## Intracellular metabolites of mouse Pfa1 fibroblasts 48 hours after tamoxifen-induced GPX4 deletion versus untreated cells

Pfa1 mouse embryonic fibroblasts carry a floxed Gpx4 gene and a tamoxifen-activatable Cre recombinase. Tamoxifen deletes GPX4, which uses glutathione to reduce lipid hydroperoxides, and the cells die by ferroptosis over the following days. Polar metabolites from cells given tamoxifen for 48 hours were compared with untreated cells harvested at the same time.

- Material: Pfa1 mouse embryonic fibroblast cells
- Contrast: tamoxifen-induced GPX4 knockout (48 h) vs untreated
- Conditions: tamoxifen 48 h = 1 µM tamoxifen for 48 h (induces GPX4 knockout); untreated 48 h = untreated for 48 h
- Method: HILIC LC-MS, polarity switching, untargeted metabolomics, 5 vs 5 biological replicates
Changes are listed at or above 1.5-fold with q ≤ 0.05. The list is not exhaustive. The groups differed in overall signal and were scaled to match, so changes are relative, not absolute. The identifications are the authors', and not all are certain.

Of 124 compounds tested, 2 were higher and 6 lower in “tamoxifen 48 h” than in “untreated 48 h”.

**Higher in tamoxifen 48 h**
- Malic acid	5.9x, 5/5 agree
- Hexose phosphate	3.3x, 5/5 agree

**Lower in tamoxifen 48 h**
- GDP-glucose	2.9x, 5/5 agree
- GDP-fucose	2.9x, 5/5 agree
- Glutathione	2.3x, 5/5 agree
- gamma-Glutamylglycine	2.2x, 5/5 agree
- Creatine	2.2x, 5/5 agree
- 1-Methylnicotinamide	2.1x, 5/5 agree

Glutathione and gamma-glutamylglycine fall, in line with a collapse of glutathione-based defences, and the nucleotide sugars GDP-glucose and GDP-fucose also fall. Malic acid rises strongly, but it rises with tamoxifen even when ferrostatin-1 prevents death, so it may reflect tamoxifen or GPX4 loss rather than ferroptosis itself. At 48 hours much of the culture is dying, so part of the difference comes from fewer living cells.